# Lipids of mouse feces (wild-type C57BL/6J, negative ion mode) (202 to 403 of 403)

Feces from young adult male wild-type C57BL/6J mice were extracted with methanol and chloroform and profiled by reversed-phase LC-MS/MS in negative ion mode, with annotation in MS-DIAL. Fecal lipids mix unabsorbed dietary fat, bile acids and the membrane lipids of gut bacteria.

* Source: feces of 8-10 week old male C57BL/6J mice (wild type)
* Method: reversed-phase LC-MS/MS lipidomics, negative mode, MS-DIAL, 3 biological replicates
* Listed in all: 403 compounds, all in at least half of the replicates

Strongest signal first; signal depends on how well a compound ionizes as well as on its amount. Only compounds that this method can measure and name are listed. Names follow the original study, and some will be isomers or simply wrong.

* MGDG O-16:1/14:0
* Cer 17:1;O3/16:0
* LPG 18:0
* SL m17:0/15:0
* PI 39:6
* PI 16:0_18:2
* FAHFA 18:2/18:2
* Cer 20:1;O2/18:0
* DGGA 16:0_18:2
* PI 30:0
* LPC 18:2
* PG O-16:1/16:0
* Tauroursodeoxycholic acid
* Cer 18:0;O2/26:0
* MGDG 15:0_18:1
* Cer 17:1;O2/16:0
* MGDG 16:0_18:1
* FAHFA 3:0/24:2
* PG O-18:3/16:0
* LPE 18:2
* LPG O-18:2
* STSPE
* Cer 18:1;O2/18:2
* MGDG O-17:1/17:0
* PE 18:0_18:1
* MGDG O-18:2_15:0
* LNAPE 16:0/18:1
* PE O-16:1/22:5
* Cer 18:0;O3/18:1
* FA 36:2
* Cer 20:0;O2/26:0
* LPG O-16:1
* STSSulfate
* LPE 18:1
* HexCer 40:1;O3
* HexCer 35:0;O3
* Cer 18:1;O2/24:0
* LPA 20:1
* AHexSIS 18:2
* Cer 18:0;O3/27:0;O
* Cer 18:0;O2/24:0
* Cer 18:0;O3/18:0
* PC 18:0_18:2
* MGDG 16:0_16:1
* HexCer 38:0;O3
* PG 17:0_18:1
* LPE 14:0
* CL 16:0_18:1
* PG 14:0_15:0
* HexCer 42:1;O3
* Cer 36:1;O2
* PG 20:5_22:6
* Cer 18:1;O2/24:0;O
* MGDG O-18:1_14:0
* MGDG O-18:2_17:0
* DLCL 16:0_16:0
* Cer 14:1;O2/24:1
* PE 16:0_16:0
* HexCer 42:2;O2
* Cer 18:1;O2/15:0
* FAHFA 18:0/18:1
* PG O-18:2/17:0
* Cer 18:1;O2/26:0
* MGDG 16:0_16:0
* PG 18:1_22:6
* PC 16:0_16:0
* HexCer 42:0;O2
* PE O-16:1/20:4
* FA 42:1
* PE 16:0_20:5
* PG 15:0_18:1
* AHexSIS 18:1
* PG O-14:1/16:0
* DLCL 16:0_18:0
* PG O-18:2/15:0
* Cer-AP t18:1/23:0+O
* PE 15:0_18:3
* FAHFA 20:4/18:1
* MLCL 18:1_18:2
* PE 18:0_18:2
* MLCL 38:7
* PC 18:2_18:2
* LPE 24:0
* Cer 17:0;O2/15:0;O
* LPE 17:0
* LPE O-22:0
* MGDG O-18:2/14:0
* SM 43:4;O2
* LPC 24:0
* PG 15:0_18:0
* PG O-16:1/17:0
* FAHFA 18:2/16:0
* FA 26:2
* PC 16:0_20:5
* PI 15:0_16:0
* PE-Cer 33:0;O2
* PC 18:1_18:2
* CL 16:0_18:2
* FA 35:0
* HexCer 16:1;O2/25:0;O
* AHexSIS 18:0
* PE 15:0_16:1
* PG 20:4_22:6
* Lithocholic acid
* LPC 26:1
* SM 34:0;O2
* PG 16:0_18:0
* Cer 20:0;O2/18:0
* PE 14:0_20:5
* HexCer 20:0;O2/20:0;O
* MGDG O-18:3_16:0
* Taurodeoxycholic acid
* Cer 18:0;O3/20:0
* PG 16:0_16:1
* Cer 18:0;O3/27:0
* PE O-18:1/20:4
* FAHFA 20:5/18:1
* PE 15:0_18:0
* PI 38:4
* PE 14:0_20:4
* PG O-18:1/18:2
* LPE O-22:2
* PE 16:0_18:3
* FA 16:4
* FAHFA 16:0/16:0
* PG O-18:1/16:0
* LPE 20:0
* HexCer 36:0;O3
* HexCer 17:0;O2/17:0
* DGDG 18:1_18:1
* DGDG 16:0_19:1
* Cer 18:1;O2/23:0
* PS 15:0_15:0
* PC 18:0_18:1
* PE O-18:2/18:1
* FA 32:2
* Cholic acid
* PG 18:2_18:2
* PC 16:0_20:4
* PI 34:1
* LPC 22:0
* PE 16:0_20:3
* PG O-16:2/16:0
* LPE O-22:1
* FA 32:5
* PG O-18:1/18:0
* FAHFA 15:0/18:1
* PG O-18:2/18:1
* DGDG 16:0_16:0
* AHexCAS 18:2
* FA 38:2
* DGDG 14:0_16:0
* HexCer 16:1;O2/26:0;O
* Cer 17:2;O2/23:0
* Cer 18:1;O3/16:0;O
* FA 38:0
* PE 15:0_15:1
* PC 16:0_22:6
* Cer 18:0;O2/22:0
* FA 44:1
* Taurocholic acid
* HexCer 43:0;O3
* PG 18:0_20:1
* LPE 20:1
* DGGA 18:2_18:2
* LPC 25:0
* PE 18:0_20:4
* MGDG 17:0_18:1
* HexCer 21:1;O2/17:1;O
* LPE O-20:2
* PE 18:1_18:1
* LPG 18:2
* CL 18:0_18:1
* PE 18:1_18:2
* FAHFA 18:1/26:0
* PE 18:2_18:2
* SM 41:4;O2
* MGDG 18:1_18:1
* FAHFA 20:1/18:1
* PG O-14:1/15:0
* MGDG 16:0_18:2
* HexCer 42:2;O3
* HexCer 41:1;O3
* LPI 18:1
* HexCer 18:0;O3/22:1;O
* PE O-18:2/18:2
* PE 18:0_17:1
* MGDG O-18:3_15:0
* MGDG 18:0_18:1
* HexCer 38:1;O3
* MGDG O-18:2_18:1
* DGDG O-18:2/16:0
* PE 16:0_18:0
* PG O-14:1/14:0
* Cer 18:0;O3/22:1;O
* FA 30:2
* PG 18:0_17:1
* DGDG O-18:1/14:0
* PE 17:1_18:1
* DGDG O-18:1/18:1
* PE 16:0_17:1
* PE 17:0_17:1